## KIF3A knockdown versus control siRNA in human CHLA-266 atypical teratoid/rhabdoid tumor cells

KIF3A encodes a kinesin-2 motor subunit that is essential for intraflagellar transport and for assembling primary cilia. CHLA-266 cells, from a SMARCB1-deficient atypical teratoid/rhabdoid tumor, were transfected for 72 hours with an siRNA pool targeting KIF3A or with a non-targeting control pool. The comparison tests how loss of ciliogenesis affects the tumor cell proteome.

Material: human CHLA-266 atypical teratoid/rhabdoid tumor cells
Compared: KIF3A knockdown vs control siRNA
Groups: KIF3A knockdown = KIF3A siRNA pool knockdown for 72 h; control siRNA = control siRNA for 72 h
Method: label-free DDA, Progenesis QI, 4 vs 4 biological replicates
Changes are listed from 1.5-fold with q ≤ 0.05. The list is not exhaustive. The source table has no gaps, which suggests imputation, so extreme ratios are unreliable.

Of 2740 proteins compared, 5 were higher and 7 lower in “KIF3A knockdown” than in “control siRNA”.

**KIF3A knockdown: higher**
RIGI [O95786] | 4.4-fold, 4/4 agree
ISG15 [P05161] | 2.5-fold, 4/4 agree
OAS3 [Q9Y6K5] | 1.9-fold, 4/4 agree
STAT1 [P42224] | 1.7-fold, 4/4 agree
CMPK1 [P30085] | 1.6-fold, 4/4 agree

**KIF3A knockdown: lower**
MAB21L4 [Q08AI8] | 2.1-fold, 4/4 agree
DLGAP5 [Q15398] | 1.7-fold, 4/4 agree
PGM2 [Q96G03] | 1.7-fold, 4/4 agree
PDLIM7 [Q9NR12] | 1.7-fold, 4/4 agree
EPCAM [P16422] | 1.7-fold, 4/4 agree
PDS5A [Q29RF7] | 1.7-fold, 4/4 agree
MAP4 [P27816] | 1.6-fold, 4/4 agree

The increased proteins include the interferon pathway components RIG-I, ISG15, OAS3 and STAT1. This points to innate antiviral signaling being switched on. Among the decreased proteins are the mitotic spindle factor DLGAP5 and the cohesin regulator PDS5A, in line with reduced proliferation.